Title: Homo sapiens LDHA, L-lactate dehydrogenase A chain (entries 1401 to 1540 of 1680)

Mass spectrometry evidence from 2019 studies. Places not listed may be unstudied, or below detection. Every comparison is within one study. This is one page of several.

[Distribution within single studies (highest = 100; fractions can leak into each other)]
MCF10A cells 100, MDA-MB-231 cells 89, BT-549 cells 49

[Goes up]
human 22Rv1 prostate cancer cells; PeS-9 (4 µM, 48 h) vs DMSO vehicle: 1.9x (n=3)
3D intestinal tissue model of human colon; Entamoeba histolytica infection vs uninfected: 1.7x (n=3)
human A375 melanoma cells; CR-1-31-B (10 nM, 36 h) vs DMSO: 1.6x (n=4)
BRAF-inhibitor-resistant human A375R melanoma cells selected with PLX4032; CR-1-31-B (10 nM, 36 h) vs DMSO: 1.6x (n=4)
albumin-depleted amniotic fluid from pregnant women; about 31-33 weeks vs about 20 weeks of gestation: 1.5x (n=7)
extracellular vesicles isolated from human amniotic fluid; term vs second trimester gestation: 1.8x (n=6)
ascending colon biopsies from pediatric patients; Crohn's disease affected area vs control: 1.6x (n=32)
ascending colon biopsies from pediatric patients; ulcerative colitis affected area vs control: 1.5x (n=30)
primary B cells isolated from human peripheral blood and cultured; EBV infection (2 days) vs uninfected: 1.4x (n=3)
primary B cells isolated from human peripheral blood and cultured; EBV infection (4 days) vs uninfected: 2.8x (n=3)
primary B cells isolated from human peripheral blood and cultured; EBV infection (7 days) vs uninfected: 3.4x (n=3)
primary B cells isolated from human peripheral blood and cultured; EBV infection (14 days) vs uninfected: 4x (n=3)
primary B cells isolated from human peripheral blood and cultured; EBV infection (28 days) vs uninfected: 3.1x (n=3)
blood plasma fractions of elderly patients after depletion of abundant proteins; activated platelet-rich plasma vs platelet-poor plasma: 17x (n=32)
serum of patients undergoing elective major surgery; end of surgery vs before surgery: 2.4x (n=20)
serum of patients undergoing elective major surgery; first postoperative day vs before surgery: 2.4x (n=20)
serum from human adults; ARDS vs healthy controls: 2.9x (n=5)
cultured human bone marrow mesenchymal stem cells; anoxia vs 20% oxygen: 2.3x (n=3)
cultured human bone marrow mesenchymal stem cells; ischemia vs 20% oxygen: 1.9x (n=3)
human C3A hepatocellular carcinoma cells; 3D culture vs 2D culture: 2.9x (n=3)
human Calu-3 cells; SARS-CoV-2 infection (24 h) vs mock: 2.9x (n=3)
cerebrospinal fluid from human donors; 0.1% blood spike-in vs no blood: 4.3x (n=4)
cerebrospinal fluid from human donors; 1% blood spike-in vs no blood: 10x (n=4)
primary chronic lymphocytic leukemia B cells from peripheral blood of patients, cultured ex vivo; 96 h after BCR stimulation vs before stimulation: 2x (n=6)
extracellular vesicles isolated from the interstitium of human colon tissue; colon tumour vs non-tumour mucosa: 1.7x (n=10)
differentiated epithelial cells of human colon organoids grown in vitro vs stem cells of human colon organoids grown in vitro; differentiated cells vs stem cells: 1.8x (n=3)
colorectal adenocarcinoma tissue of colorectal cancer patients vs colonic mucosa of colorectal cancer patients; colorectal adenocarcinoma vs matched benign colonic mucosa: 1.7x (n=15)
conditioned medium of human DiFi colorectal cancer cells; 3D bioreactor vs 2D plate culture, exomeres: 3.1x (n=3)
conditioned medium of human DiFi colorectal cancer cells; 3D bioreactor vs 2D plate culture, supermeres: 2.9x (n=3)
microdissected parenchymal regions of pancreas from pancreatic ductal adenocarcinoma patients; neoplastic parenchyma vs histologically healthy acinar parenchyma: 2.2x (n=9)
human HCC827 lung adenocarcinoma cells; gefitinib-resistant HCC827/GR vs parental HCC827: 2x (n=3)
human HEK293 wild-type cells; hypoxia (1% O2, 1 week) vs normoxia (21% O2): 1.8x (n=3)
extracellular vesicles from human HEK-293T cells; TSPAN2 overexpression vs CD63 overexpression: 2.2x (n=3)
human HEK293T cells; MG132 vs DMSO in cysteine-free medium: 2.1x (n=4)
human HEK293T cells; MLN4924 vs DMSO in cysteine-free medium: 1.5x (n=4)
CD34-positive hematopoietic stem cells from mobilized peripheral blood of healthy donors, expanded in vitro; 14 days on 2D polystyrene vs day 0: 1.6x (n=4)
culture medium of differentiated human HepaRG cells; 10 µM tebufenpyrad (24 h) vs DMSO solvent control: 1.6x (n=3)
differentiated human HepaRG hepatocyte-like cells; high-dose deoxynivalenol vs DMSO vehicle: 1.6x (n=4)
hepatic progenitor cells (day 9 of differentiation) derived from human embryonic stem cells; HNF4A DNA-binding domain deletion vs wild type, at day 9: 1.6x (n=4)
human HT29 colorectal cancer cells; PHD2 and GSTP1 double knockout vs control: 1.8x (n=3)
human Huh7.5 hepatoma cells transduced with lentivirus; Zika virus infection vs mock, in empty-vector control cells: 1.7x (n=4)
human Huh7.5 hepatoma cells transduced with lentivirus; dengue virus 2 infection vs mock, in empty-vector control cells: 1.5x (n=5)
proliferative early-passage human IMR90 lung fibroblasts; Inflachromene (5 days) vs untreated: 1.8x (n=3)
intestinal biopsies (ileum or colon) from newly diagnosed, treatment-naive patients and healthy controls; Crohn's disease vs healthy control: 1.6x (n=67)
human iPSC-derived macrophages (KOLF2 line) differentiated in culture; LPS (24 h) vs unstimulated: 1.7x (n=3)
human Ff-I01 iPSCs differentiated into hepatocyte-like cells in 2D culture; day 4 of differentiation vs day 0 iPSCs: 2.5x (n=2)
lysosomes isolated by Lyso-IP from human K562 CRISPRi cells (total lysosomal extract); ATP6V1E1 knockdown vs non-targeting control: 3.2x (n=3)
adjacent non-tumour kidney tissue from patients with chromophobe renal cell carcinoma; chromophobe renal cell carcinoma tumour vs adjacent healthy kidney tissue: 1.9x (n=10)
culture medium of human kidney PDGFRβ+ mesenchymal cells; TGF-β1 (48 h) vs untreated: 1.3x (n=3)
RIPA-insoluble protein fraction of human liver tissue; severe alcohol-related hepatitis vs healthy liver: 1.9x (n=11)
surgically resected lung tissue from lung adenocarcinoma patients; lung adenocarcinoma vs matched adjacent normal lung: 1.8x (n=22)
lung tissue of non-small cell lung cancer patients; lung tumor vs normal tumor-adjacent tissue: 1.6x (n=25)
membrane proteins from human lung adenocarcinoma cell lines; CL1-5 cell line vs CL1-0 cell line: 3.4x (n=3)
airway cells laser-microdissected from human lung tissue sections; fibrotic honeycomb airways vs non-fibrotic control airways: 2x (n=6)
laser-microdissected cells from FFPE lymph node tissue of a patient with composite lymphoma; classical Hodgkin lymphoma cells vs small lymphocytic lymphoma cells: 2.3x (n=4, technical repeats)
serum-free culture medium of human MDA-MB-231 breast cancer cells; palbociclib (7 days) vs DMSO: 1.6x (n=3)
human MDA-MB-231 breast cancer cells; Melbourne Medium vs conventional DMEM, both in 2D culture: 1.9x (n=4)
formalin-fixed paraffin-embedded pancreas tissue from people; pancreatic ductal adenocarcinoma vs normal: 4x (n=9)
pancreatic cells differentiated in vitro from human embryonic stem cell line HUES8; day 59 duct-like organoids vs day 13 pancreatic progenitors: 1.7x (n=3)
human PC3 prostate cancer cells vs human RWPE-1 benign prostate epithelial cells; PC3 prostate cancer cells vs benign RWPE-1 cells, both in MEM: 1.7x (n=3)
single human PC3 prostate cancer cells; cisplatin-induced drug-resistant cells vs parental: 2x (n=72)
prostate tissue from men after radical prostatectomy; prostate cancer (all five grades pooled) vs benign prostatic hyperplasia: 3.7x (n=5)
laser-microdissected cells from formalin-fixed prostate tissue of a patient with signet ring cell carcinoma; signet ring carcinoma cells vs non-cancerous epithelial cells: 2.4x (n=3)
human erythrocytes isolated from peripheral blood vs human circulating reticulocytes isolated from peripheral blood; erythrocytes vs circulating reticulocytes: 2.2x (n=4)
human RPE1 cells arrested in G1 with palbociclib; palbociclib alone (enlarged) vs palbociclib plus Torin1 for 6 days: 1.9x (n=3)
human SK-HEP-1 hepatocellular carcinoma cells; 3D culture vs 2D culture: 2.6x (n=4)
human pluripotent stem cells differentiating into cerebral organoids; 4 days vs 0 min of differentiation: 1.5x (n=4)
human pluripotent stem cells differentiating into cerebral organoids; 8 days vs 0 min of differentiation: 1.9x (n=4)
postoperative abdominal drain fluid from patients after pancreatic surgery; postoperative leakage vs no leakage, day 3 after surgery: 2.3x (n=14)
human SW1222 colorectal cancer cells; hypoxia vs normoxia, both at pH 7.4: 2.6x (n=3)
human SW1222 colorectal cancer cells; hypoxia vs normoxia, both at pH 6.4: 1.9x (n=3)
human thymus tissue; type B3 thymoma vs type A thymoma: 1.8x (n=5)
human TIG-3 diploid fibroblasts; hTERT and SV40 large/small T immortalization vs parental cells: 1.7x (n=4)
tumour interstitial fluid from human skin tumour biopsies; squamous cell carcinoma vs basal cell carcinoma: 1.9x (n=7)
human U-2 OS osteosarcoma cells; 32 °C vs 37 °C in non-silencing control cells: 1.6x (n=4)
voided urine of symptomatic post-menopausal women; endometrial cancer vs symptomatic controls without cancer: 2.7x (n=49)
tissue-engineered human veins; reconditioning with whole blood vs decellularized: 3.9x (n=15)
human WERI-RB1 retinoblastoma cells; etoposide-resistant WERI-ETOR vs parental WERI-RB1: 1.7x (n=5)

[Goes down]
human 22Rv1 prostate cancer cells vs human RWPE-1 benign prostate epithelial cells; 22Rv1 prostate cancer cells vs benign RWPE-1 cells, both in MEM: 2.2x (n=3)
human A1847 ovarian cancer cells; dBET6-resistant vs parental: 1.8x (n=4)
human ASC/TERT1 adipose-derived mesenchymal stem cells carrying an empty vector; osteogenic induction for 14 days vs growth medium (day 0), mock control cells: 1.7x (n=3)
human ASC/TERT1 adipose-derived mesenchymal stem cells carrying a control shRNA vector; osteogenic induction for 14 days vs growth medium (day 0), control shRNA cells: 1.9x (n=3)
primary human brain astrocytes cultured from healthy cortical tissue; HIV-1 and SARS-CoV-2 co-infection vs mock: 1.5x (n=3)
human bone marrow reticulocytes vs human circulating reticulocytes isolated from peripheral blood; bone marrow (immature) reticulocytes vs circulating reticulocytes: 1.8x (n=4)
human BT-549 breast cancer cells vs human MCF-10A breast epithelial cells; BT-549 triple-negative breast cancer cells vs non-tumorigenic MCF-10A cells: 2x (n=9)
cultured human cancer cells; IMT1 (96 h) vs untreated: 1.5x (n=5)
human cerebral organoids derived from stem cells; day 120 vs day 0 of differentiation: 1.3x (n=4)
10-week cortical organoids differentiated from human induced pluripotent stem cells vs human induced pluripotent stem cells (UCLiOO017-A-1 line); cortical organoids (BrainPhys medium) vs undifferentiated iPSCs: 1.6x (n=3)
human CRL-1620 brain cancer cells; Plasmax vs EMEM culture medium: 1.6x (n=3)
human neocortex-derived neuroepithelial stem cell cultures; 30 days of differentiation vs undifferentiated stem cells: 5.2x (n=3)
human neocortex-derived neuroepithelial stem cell cultures; 60 days of differentiation vs undifferentiated stem cells: 8.5x (n=3)
human neocortex-derived neuroepithelial stem cell cultures; 90 days of differentiation vs undifferentiated stem cells: 7.3x (n=3)
human neocortex-derived neuroepithelial stem cell cultures; 120 days of differentiation vs undifferentiated stem cells: 4.8x (n=2)
embryoid bodies differentiated from human HS980 embryonic stem cells vs human HS980 embryonic stem cells; embryoid body differentiation vs undifferentiated stem cells: 1.8x (n=3)
FACS-sorted erythroid cells from in vitro differentiation of human CD34+ hematopoietic stem and progenitor cells; late basophilic stage vs proerythroblast/early basophilic stage: 1.6x (n=4)
human HEK293 cells; MRPS27 knockout vs wild type: 1.6x (n=4)
human HEK293 cells; ATP5F1B knockout vs wild type: 1.6x (n=3)
human HEK293T cells; chronic heat stress 39 °C for 4 days vs 37 °C, wild type: 1.7x (n=3)
human HEK293T cells; chronic heat stress 39 °C for 4 days vs 37 °C, Hsp90α knockout: 1.9x (n=3)
human HEK293T cells; chronic heat stress 39 °C for 4 days vs 37 °C, Hsp90β knockout: 1.5x (n=3)
human HEK293T cells; cPDS vs untreated: 1.6x (n=5)
human HEK293T cells; DMAC1 knockout vs wild type: 1.7x (n=3)
human hematopoietic stem cells cultured ex vivo; day 11 vs day 7 of culture: 2x (n=4)
human Hep3B hepatoma cells with endogenous PNPLA3 (HiBiT-tagged); PNPLA3-I148M vs wild-type PNPLA3: 1.6x (n=8)
human Hep3B hepatoma cells with endogenous PNPLA3 (HiBiT-tagged); PNPLA3-I148M vs wild-type PNPLA3, both treated with oleic acid for 16 h: 1.4x (n=8)
human HFFF-TERT fibroblasts; MG132 (from 2 h after infection) vs no MG132, in vaccinia virus infection at 12 h: 1.5x (n=3)
human HL-60 cells; ATRA (10 µM, 72 h) vs no ATRA, wild type: 1.5x (n=2)
human HMC3 microglial cells; Torin2 (24 h) vs DMSO: 1.5x (n=3)
human HT-29 colorectal adenocarcinoma cells; 50 µM mitragynine (24 h) vs DMSO vehicle: 1.9x (n=5)
human Huh7 hepatoma cells; MERS-CoV infection (24 h) vs mock: 1.5x (n=3)
induced hepatocytes differentiated from human iPSCs in culture vs human induced pluripotent stem cells; induced hepatocytes vs iPSCs, both control: 2.1x (n=5)
human hiPSC-derived Ngn2-induced neurons vs human hiPSCs; Ngn2-induced neurons (18 days) vs hiPSCs: 2.2x (n=2)
human iPSC-derived NGN2-induced glutamatergic neurons; differentiation time point 10 vs time point 1: 2.1x (n=2)
H9 human embryonic stem cells differentiating into induced neurons by NGN2 induction; day 1 vs day 0 of neuronal differentiation: 1.4x (n=2)
H9 human embryonic stem cells differentiating into induced neurons by NGN2 induction; day 2 vs day 0 of neuronal differentiation: 1.5x (n=2)
H9 human embryonic stem cells differentiating into induced neurons by NGN2 induction; day 4 vs day 0 of neuronal differentiation: 1.7x (n=2)
H9 human embryonic stem cells differentiating into induced neurons by NGN2 induction; day 6 vs day 0 of neuronal differentiation: 1.9x (n=2); this study has 7 more such comparisons
human H9 embryonic stem cell-derived induced neurons at day 20 of differentiation; penta ER-phagy receptor knockout vs wild type: 1.4x (n=4)
human iPSC-derived cells carrying doxycycline-inducible NGN2, cultured feeder-free; day 7 of neuronal induction vs undifferentiated iPSCs: 1.9x (n=3)
human iPSC-derived cells carrying doxycycline-inducible NGN2, cultured feeder-free; day 14 of neuronal induction vs undifferentiated iPSCs: 3.1x (n=3)
infrarenal abdominal aorta tissue from human adults; aneurysm tissue without thrombus vs control aorta: 1.6x (n=5)
human induced pluripotent stem cells differentiated into keratinocytes in culture; day 17 of differentiation vs day 0: 1.5x (n=5)
human KOLF2.1J iPSCs differentiated into neurons in culture; day 21 of neuronal differentiation vs undifferentiated iPSCs: 1.6x (n=5)
human NGN3-inducible iPSC-derived neurons (NGN3m line) differentiated in culture; day 5 vs day 3 of doxycycline-induced NGN3 differentiation: 2x (n=3)
human iPSC-derived (KOLF2.1J) neurons differentiated for 21 days; HSV-1 (MOI 1, 5 days) vs mock infection: 1.8x (n=3)
human Ff-I01 iPSCs differentiated into hepatocyte-like cells in 2D culture; day 7 of differentiation vs day 0 iPSCs: 1.7x (n=3)
human Ff-I01 iPSCs differentiated into hepatocyte-like cells in 2D culture; day 9 of differentiation vs day 0 iPSCs: 2.4x (n=3)
human Ff-I01 iPSCs differentiated into hepatocyte-like cells in 2D culture; day 11 of differentiation vs day 0 iPSCs: 3.8x (n=3)
human Ff-I01 iPSCs differentiated into hepatocyte-like cells in 2D culture; day 13 of differentiation vs day 0 iPSCs: 4.4x (n=3)
human Ff-I01 iPSCs differentiated into hepatocyte-like cells in 2D culture; day 17 of differentiation vs day 0 iPSCs: 7.7x (n=2)
immortalized human KM155C25 skeletal muscle satellite cells; differentiation day 3 (72 h) vs proliferating myoblasts (day -1): 1.6x (n=3)
immortalized human KM155C25 skeletal muscle satellite cells; differentiation day 4 (96 h) vs proliferating myoblasts (day -1): 1.9x (n=3)
liver tissue from patients with hepatocellular carcinoma; hepatocellular carcinoma tumor vs adjacent non-tumor tissue: 1.5x (n=124)
formalin-fixed paraffin-embedded liver tissue from patients with hepatocellular carcinoma; lymphocyte-rich hepatocellular carcinoma vs adjacent normal tissue: 1.7x (n=13)
immune cell-depleted cell pellets (tumor, hepatocyte and stromal cells) from liver tissue of patients with hepatocellular carcinoma; hepatocellular carcinoma tumor vs adjacent non-tumorous liver: 1.6x (n=29)
human LNCaP prostate cancer cells grown as 3D organoids in matrix; apalutamide-resistant vs parental: 2.8x (n=4)
monocyte-derived myeloid cells from healthy human blood donors vs monocytes from healthy human blood donors; M1 macrophages vs monocytes: 2.8x (n=3)
monocyte-derived myeloid cells from healthy human blood donors vs monocytes from healthy human blood donors; M2 macrophages vs monocytes: 2.3x (n=3)
human MCF7 breast cancer cells; long-term estrogen-deprived (LTED) cells in their own estrogen-free medium vs parental cells in normal medium: 1.6x (n=3)